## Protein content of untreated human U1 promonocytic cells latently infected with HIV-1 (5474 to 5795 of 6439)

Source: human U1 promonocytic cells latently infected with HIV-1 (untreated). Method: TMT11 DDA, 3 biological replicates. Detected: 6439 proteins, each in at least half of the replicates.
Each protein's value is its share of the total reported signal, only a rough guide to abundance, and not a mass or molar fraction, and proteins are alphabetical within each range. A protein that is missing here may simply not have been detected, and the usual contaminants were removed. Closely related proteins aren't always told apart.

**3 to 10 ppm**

| gene name | name |
| --- | --- |
| ABCB8 | Mitochondrial potassium channel ATP-binding subunit |
| ABHD6 | Monoacylglycerol lipase ABHD6 |
| ABI2 | Abl interactor 2 |
| ABL1 | Tyrosine-protein kinase ABL1 |
| ACD | Adrenocortical dysplasia protein homolog |
| ADAP1 | Arf-GAP with dual PH domain-containing protein 1 |
| AGL | Glycogen debranching enzyme |
| AGO1 | Protein argonaute-1 |
| AK9 | Adenylate kinase 9 |
| AKR1C2 | Aldo-keto reductase family 1 member C2 |
| ALCAM | CD166 antigen |
| ALDH3B1 | Aldehyde dehydrogenase family 3 member B1 |
| AMD1 | S-adenosylmethionine decarboxylase proenzyme |
| AMDHD2 | N-acetylglucosamine-6-phosphate deacetylase |
| AMFR | E3 ubiquitin-protein ligase AMFR |
| AMOTL2 | Angiomotin-like protein 2 |
| APEX2 | DNA-(apurinic or apyrimidinic site) endonuclease 2 |
| APOBEC3G | DNA dC->dU-editing enzyme APOBEC-3G |
| ARAP3 | Arf-GAP with Rho-GAP domain, ANK repeat and PH domain-containing protein 3 |
| ARHGAP19 | Rho GTPase-activating protein 19 |
| ARL13B | ADP-ribosylation factor-like protein 13B |
| ARL6 | ADP-ribosylation factor-like protein 6 |
| ASPM | Abnormal spindle-like microcephaly-associated protein |
| ATF7 | Cyclic AMP-dependent transcription factor ATF-7 |
| ATG9A | Autophagy-related protein 9A |
| ATP13A3 | Polyamine-transporting ATPase 13A3 |
| ATP1B1 | Sodium/potassium-transporting ATPase subunit beta-1 |
| AUH | Methylglutaconyl-CoA hydratase, mitochondrial |
| AZGP1 | Zinc-alpha-2-glycoprotein |
| BEND3 | BEN domain-containing protein 3 |
| BLOC1S6 | Biogenesis of lysosome-related organelles complex 1 subunit 6 |
| BLTP2 | Bridge-like lipid transfer protein family member 2 |
| BRAF | Serine/threonine-protein kinase B-raf |
| BRMS1L | Breast cancer metastasis-suppressor 1-like protein |
| CAMSAP1 | Calmodulin-regulated spectrin-associated protein 1 |
| CASP10 | Caspase-10 |
| CCDC138 | Coiled-coil domain-containing protein 138 |
| CCDC71L | Coiled-coil domain-containing protein 71L |
| CCDC88C | Protein Daple |
| CCM2 | Cerebral cavernous malformations 2 protein |
| CCNL2 | Cyclin-L2 |
| CD36 | Platelet glycoprotein 4 |
| CD55 | Complement decay-accelerating factor |
| CD82 | CD82 antigen |
| CDK16 | Cyclin-dependent kinase 16 |
| CDK8 | Cyclin-dependent kinase 8 |
| CDYL2 | Chromodomain Y-like protein 2 |
| CEBPG | CCAAT/enhancer-binding protein gamma |
| CENPM | Centromere protein M |
| CEP120 | Centrosomal protein of 120 kDa |
| CEP135 | Centrosomal protein of 135 kDa |
| CEP72 | Centrosomal protein of 72 kDa |
| CEP83 | Centrosomal protein of 83 kDa |
| CLEC5A | C-type lectin domain family 5 member A |
| CMC2 | COX assembly mitochondrial protein 2 homolog |
| CMPK2 | UMP-CMP kinase 2, mitochondrial |
| CMTM3 | CKLF-like MARVEL transmembrane domain-containing protein 3 |
| COX11 | Cytochrome c oxidase assembly protein COX11, mitochondrial |
| CPQ | Carboxypeptidase Q |
| CPTP | Ceramide-1-phosphate transfer protein |
| CSNK1E | Casein kinase I isoform epsilon |
| CYB5R1 | NADH-cytochrome b5 reductase 1 |
| CYTH1 | Cytohesin-1 |
| DAB2 | Disabled homolog 2 |
| DCAF15 | DDB1- and CUL4-associated factor 15 |
| DDO | D-aspartate oxidase |
| DENND6A | Protein DENND6A |
| DERL1 | Derlin-1 |
| DGKD | Diacylglycerol kinase delta |
| DNAJB14 | DnaJ homolog subfamily B member 14 |
| DNAJC25 | DnaJ homolog subfamily C member 25 |
| DNM3 | Dynamin-3 |
| DPY19L1 | Protein C-mannosyl-transferase DPY19L1 |
| DTL | Denticleless protein homolog |
| DTNB | Dystrobrevin beta |
| DUSP11 | RNA/RNP complex-1-interacting phosphatase |
| DVL3 | Segment polarity protein dishevelled homolog DVL-3 |
| DYNC1LI2 | Cytoplasmic dynein 1 light intermediate chain 2 |
| EDEM1 | ER degradation-enhancing alpha-mannosidase-like protein 1 |
| EDRF1 | Erythroid differentiation-related factor 1 |
| EFCAB5 | EF-hand calcium-binding domain-containing protein 5 |
| EHD2 | EH domain-containing protein 2 |
| EMC10 | ER membrane protein complex subunit 10 |
| ENDOD1 | Endonuclease domain-containing 1 protein |
| ENDOG | Endonuclease G, mitochondrial |
| ENGASE | Cytosolic endo-beta-N-acetylglucosaminidase |
| EPG5 | Ectopic P granules protein 5 homolog |
| EPPK1 | Epiplakin |
| EPX | Eosinophil peroxidase |
| ERICH1 | Glutamate-rich protein 1 |
| EXOG | Nuclease EXOG, mitochondrial |
| FAM20B | Glycosaminoglycan xylosylkinase |
| FAM78A | Protein FAM78A |
| FBRS | Probable fibrosin-1 |
| FBXO11 | F-box only protein 11 |
| FIGNL1 | Fidgetin-like protein 1 |
| FOXO3 | Forkhead box protein O3 |
| FOXRED2 | FAD-dependent oxidoreductase domain-containing protein 2 |
| FSD1L | FSD1-like protein |
| FUT4 | Alpha-(1,3)-fucosyltransferase 4 |
| FXN | Frataxin, mitochondrial |
| FYN | Tyrosine-protein kinase Fyn |
| GAD1 | Glutamate decarboxylase 1 |
| GALNT14 | Polypeptide N-acetylgalactosaminyltransferase 14 |
| GAPDHS | Glyceraldehyde-3-phosphate dehydrogenase, testis-specific |
| GATAD1 | GATA zinc finger domain-containing protein 1 |
| GBP5 | Guanylate-binding protein 5 |
| GFI1 | Zinc finger protein Gfi-1 |
| GNG12 | Guanine nucleotide-binding protein G(I)/G(S)/G(O) subunit gamma-12 |
| GPCPD1 | Glycerophosphocholine phosphodiesterase GPCPD1 |
| GPHN | Gephyrin |
| GRK6 | G protein-coupled receptor kinase 6 |
| GTPBP2 | GTP-binding protein 2 |
| GXYLT1 | Glucoside xylosyltransferase 1 |
| H2BC12 | Histone H2B type 1-K |
| HAUS2 | HAUS augmin-like complex subunit 2 |
| HCFC2 | Host cell factor 2 |
| HECTD4 | Probable E3 ubiquitin-protein ligase HECTD4 |
| HENMT1 | Small RNA 2'-O-methyltransferase |
| HSP90AB4P | Putative heat shock protein HSP 90-beta 4 |
| IFRD1 | Interferon-related developmental regulator 1 |
| IGFBP2 | Insulin-like growth factor-binding protein 2 |
| IL4I1 | L-amino-acid oxidase |
| ING3 | Inhibitor of growth protein 3 |
| INO80 | Chromatin-remodeling ATPase INO80 |
| INTS6 | Integrator complex subunit 6 |
| ITPKB | Inositol-trisphosphate 3-kinase B |
| JADE2 | E3 ubiquitin-protein ligase Jade-2 |
| JADE3 | Protein Jade-3 |
| JCAD | Junctional cadherin 5-associated protein |
| KCTD9 | BTB/POZ domain-containing protein KCTD9 |
| KDM2B | Lysine-specific demethylase 2B |
| KIFAP3 | Kinesin-associated protein 3 |
| KLHL18 | Kelch-like protein 18 |
| KLHL7 | Kelch-like protein 7 |
| KMT2B | Histone-lysine N-methyltransferase 2B |
| KMT2C | Histone-lysine N-methyltransferase 2C |
| KRIT1 | Krev interaction trapped protein 1 |
| KYNU | Kynureninase |
| LCMT2 | tRNA wybutosine-synthesizing protein 4 |
| LDLR | Low-density lipoprotein receptor |
| LIMD2 | LIM domain-containing protein 2 |
| LIN54 | Protein lin-54 homolog |
| LPGAT1 | Acyl-CoA:lysophosphatidylglycerol acyltransferase 1 |
| LPIN1 | Phosphatidate phosphatase LPIN1 |
| LRRC14 | Leucine-rich repeat-containing protein 14 |
| LRRCC1 | Leucine-rich repeat and coiled-coil domain-containing protein 1 |
| LXN | Latexin |
| MAP4K5 | Mitogen-activated protein kinase kinase kinase kinase 5 |
| MARCHF5 | E3 ubiquitin-protein ligase MARCHF5 |
| MAZ | Myc-associated zinc finger protein |
| MBD1 | Methyl-CpG-binding domain protein 1 |
| MBD4 | Methyl-CpG-binding domain protein 4 |
| METTL26 | Methyltransferase-like 26 |
| MFNG | Beta-1,3-N-acetylglucosaminyltransferase manic fringe |
| MFSD6 | Major facilitator superfamily domain-containing protein 6 |
| MICAL3 | [F-actin]-monooxygenase MICAL3 |
| MINDY3 | Ubiquitin carboxyl-terminal hydrolase MINDY-3 |
| MPDU1 | Mannose-P-dolichol utilization defect 1 protein |
| MROH1 | Maestro heat-like repeat-containing protein family member 1 |
| MRPL18 | Large ribosomal subunit protein uL18m |
| MRPL23 | Large ribosomal subunit protein uL23m |
| MRPL35 | Large ribosomal subunit protein bL35m |
| MRPS18C | Small ribosomal subunit protein bS18m |
| MRPS33 | Small ribosomal subunit protein mS33 |
| MRS2 | Magnesium transporter MRS2 homolog, mitochondrial |
| MRTFB | Myocardin-related transcription factor B |
| MTFMT | Methionyl-tRNA formyltransferase, mitochondrial |
| MTMR3 | Phosphatidylinositol-3,5-bisphosphate 3-phosphatase MTMR3 |
| NAGLU | Alpha-N-acetylglucosaminidase |
| NCF1 | Neutrophil cytosol factor 1 |
| NCF1C | Putative neutrophil cytosol factor 1C |
| NCOA7 | Nuclear receptor coactivator 7 |
| NDOR1 | NADPH-dependent diflavin oxidoreductase 1 |
| NET1 | Neuroepithelial cell-transforming gene 1 protein |
| NFYA | Nuclear transcription factor Y subunit alpha |
| NKIRAS2 | NF-kappa-B inhibitor-interacting Ras-like protein 2 |
| NKX1-1 | NK1 transcription factor-related protein 1 |
| NOCT | Nocturnin |
| NRDE2 | Nuclear exosome regulator NRDE2 |
| NTAQ1 | Protein N-terminal glutamine amidohydrolase |
| NUFIP1 | FMR1-interacting protein NUFIP1 |
| NUMBL | Numb-like protein |
| OPLAH | 5-oxoprolinase |
| OSBPL7 | Oxysterol-binding protein-related protein 7 |
| OTUD5 | OTU domain-containing protein 5 |
| PAFAH2 | Platelet-activating factor acetylhydrolase 2, cytoplasmic |
| PARP12 | Protein mono-ADP-ribosyltransferase PARP12 |
| PARP16 | Protein mono-ADP-ribosyltransferase PARP16 |
| PEX13 | Peroxisomal membrane protein PEX13 |
| PGPEP1 | Pyroglutamyl-peptidase 1 |
| PHACTR4 | Phosphatase and actin regulator 4 |
| PHYH | Phytanoyl-CoA dioxygenase, peroxisomal |
| PIAS1 | E3 SUMO-protein ligase PIAS1 |
| PIP4P1 | Type 1 phosphatidylinositol 4,5-bisphosphate 4-phosphatase |
| PISD | Phosphatidylserine decarboxylase proenzyme, mitochondrial |
| PJA2 | E3 ubiquitin-protein ligase Praja-2 |
| PKMYT1 | Membrane-associated tyrosine- and threonine-specific cdc2-inhibitory kinase |
| PLCB1 | 1-phosphatidylinositol 4,5-bisphosphate phosphodiesterase beta-1 |
| PMF1 | Polyamine-modulated factor 1 |
| POLR2M | DNA-directed RNA polymerase II subunit GRINL1A |
| POLR3K | DNA-directed RNA polymerase III subunit RPC10 |
| POM121C | Nuclear envelope pore membrane protein POM 121C |
| POMP | Proteasome maturation protein |
| POP5 | Ribonuclease P/MRP protein subunit POP5 |
| POTEI | POTE ankyrin domain family member I |
| POU2F1 | POU domain, class 2, transcription factor 1 |
| PPP1R11 | E3 ubiquitin-protein ligase PPP1R11 |
| PPP1R13L | RelA-associated inhibitor |
| PRKACB | cAMP-dependent protein kinase catalytic subunit beta |
| PRKX | cAMP-dependent protein kinase catalytic subunit PRKX |
| PRMT6 | Protein arginine N-methyltransferase 6 |
| PRMT9 | Protein arginine N-methyltransferase 9 |
| PTDSS2 | Phosphatidylserine synthase 2 |
| PTPN18 | Tyrosine-protein phosphatase non-receptor type 18 |
| PTPRA | Receptor-type tyrosine-protein phosphatase alpha |
| RAB33B | Ras-related protein Rab-33B |
| RAB4B | Ras-related protein Rab-4B |
| RAB6C | Ras-related protein Rab-6C |
| RAB7B | Ras-related protein Rab-7b |
| RAP2C | Ras-related protein Rap-2c |
| RASSF4 | Ras association domain-containing protein 4 |
| RBL1 | Retinoblastoma-like protein 1 |
| RBL2 | Retinoblastoma-like protein 2 |
| RDH10 | Retinol dehydrogenase 10 |
| RECQL4 | ATP-dependent DNA helicase Q4 |
| REPIN1 | DNA-binding protein REPIN1 |
| RHOC | Rho-related GTP-binding protein RhoC |
| RIPK2 | Receptor-interacting serine/threonine-protein kinase 2 |
| RIPK3 | Receptor-interacting serine/threonine-protein kinase 3 |
| RPP25 | Ribonuclease P protein subunit p25 |
| RRP36 | Ribosomal RNA processing protein 36 homolog |
| RXRA | Retinoic acid receptor RXR-alpha |
| S1PR4 | Sphingosine 1-phosphate receptor 4 |
| SAC3D1 | SAC3 domain-containing protein 1 |
| SAMD4B | Protein Smaug homolog 2 |
| SCNM1 | Sodium channel modifier 1 |
| SDHAF2 | Succinate dehydrogenase assembly factor 2, mitochondrial |
| SEPSECS | O-phosphoseryl-tRNA(Sec) selenium transferase |
| SERINC1 | Serine incorporator 1 |
| SFMBT2 | Scm-like with four MBT domains protein 2 |
| SGK3 | Serine/threonine-protein kinase Sgk3 |
| SHFL | Shiftless antiviral inhibitor of ribosomal frameshifting protein |
| SHTN1 | Shootin-1 |
| SLC15A4 | Solute carrier family 15 member 4 |
| SLC39A11 | Zinc transporter ZIP11 |
| SMCR8 | Guanine nucleotide exchange protein SMCR8 |
| SMG6 | Telomerase-binding protein EST1A |
| SNX20 | Sorting nexin-20 |
| SP140L | Nuclear body protein SP140-like protein |
| SPATS2L | SPATS2-like protein |
| SPICE1 | Spindle and centriole-associated protein 1 |
| SPRY2 | Protein sprouty homolog 2 |
| SPTA1 | Spectrin alpha chain, erythrocytic 1 |
| SRF | Serum response factor |
| STAT2 | Signal transducer and activator of transcription 2 |
| STIM2 | Stromal interaction molecule 2 |
| STK38L | Serine/threonine-protein kinase 38-like |
| STX16 | Syntaxin-16 |
| SUN1 | SUN domain-containing protein 1 |
| TAF1 | Transcription initiation factor TFIID subunit 1 |
| TAF6L | TAF6-like RNA polymerase II p300/CBP-associated factor-associated factor 65 kDa subunit 6L |
| TATDN2 | 3'-5' RNA nuclease TATDN2 |
| TBC1D20 | TBC1 domain family member 20 |
| TCP11L1 | T-complex protein 11-like protein 1 |
| TENT4B | Terminal nucleotidyltransferase 4B |
| TGS1 | Trimethylguanosine synthase |
| TIMM17A | Mitochondrial import inner membrane translocase subunit Tim17-A |
| TLE4 | Transducin-like enhancer protein 4 |
| TLE5 | TLE family member 5 |
| TLR2 | Toll-like receptor 2 |
| TMC6 | Transmembrane channel-like protein 6 |
| TMED5 | Transmembrane emp24 domain-containing protein 5 |
| TMEM106B | Transmembrane protein 106B |
| TMEM131 | Transmembrane protein 131 |
| TMEM165 | Putative divalent cation/proton antiporter TMEM165 |
| TMEM87B | Transmembrane protein 87B |
| TNFAIP3 | Tumor necrosis factor alpha-induced protein 3 |
| TRAPPC10 | Trafficking protein particle complex subunit 10 |
| TREX1 | Three-prime repair exonuclease 1 |
| TRIM11 | E3 ubiquitin-protein ligase TRIM11 |
| TRPM2 | Transient receptor potential cation channel subfamily M member 2 |
| TSC1 | Hamartin |
| TSR3 | 18S rRNA aminocarboxypropyltransferase |
| TTC13 | Tetratricopeptide repeat protein 13 |
| TTF1 | Transcription termination factor 1 |
| TUBA8 | Tubulin alpha-8 chain |
| TUBB8B | Tubulin beta 8B |
| TXNIP | Thioredoxin-interacting protein |
| UBR3 | E3 ubiquitin-protein ligase UBR3 |
| UCK1 | Uridine-cytidine kinase 1 |
| VAMP3 | Vesicle-associated membrane protein 3 |
| VMA22 | Vacuolar ATPase assembly protein VMA22 |
| VMP1 | Vacuole membrane protein 1 |
| WASHC2C | WASH complex subunit 2C |
| WDR24 | GATOR2 complex protein WDR24 |
| WDR45B | WD repeat domain phosphoinositide-interacting protein 3 |
| WRAP73 | WD repeat-containing protein WRAP73 |
| WRN | Bifunctional 3'-5' exonuclease/ATP-dependent helicase WRN |
| WWP1 | NEDD4-like E3 ubiquitin-protein ligase WWP1 |
| YEATS2 | YEATS domain-containing protein 2 |
| YIPF3 | Protein YIPF3 |
| YJU2B | Probable splicing factor YJU2B |
| ZBTB21 | Zinc finger and BTB domain-containing protein 21 |
| ZNF280D | Zinc finger protein 280D |
| ZNF618 | Zinc finger protein 618 |
| ZNHIT2 | Zinc finger HIT domain-containing protein 2 |
| ZNHIT3 | Zinc finger HIT domain-containing protein 3 |
| ZNHIT6 | Box C/D snoRNA protein 1 |
| ZSWIM8 | Zinc finger SWIM domain-containing protein 8 |
| ZYG11B | Protein zyg-11 homolog B |

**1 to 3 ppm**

| symbol | protein |
| --- | --- |
| C1orf50 | Uncharacterized protein C1orf50 |
| DHX40 | Probable ATP-dependent RNA helicase DHX40 |
| DNAH2 | Dynein axonemal heavy chain 2 |
| GALM | Galactose mutarotase |
| GIMAP1 | GTPase IMAP family member 1 |
| MARF1 | Meiosis regulator and mRNA stability factor 1 |
| NECAP1 | Adaptin ear-binding coat-associated protein 1 |
| RCAN1 | Calcipressin-1 |
| SNX15 | Sorting nexin-15 |
| UBE2B | Ubiquitin-conjugating enzyme E2 B |
| XRCC3 | DNA repair protein XRCC3 |